# MGDG 36:3

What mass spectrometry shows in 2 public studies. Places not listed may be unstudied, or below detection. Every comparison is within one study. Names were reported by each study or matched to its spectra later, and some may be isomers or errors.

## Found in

  leaf (Arabidopsis thaliana) — 1 study
  root (Arabidopsis thaliana) — 1 study
  cultured cells (Streptococcus pyogenes) — 1 study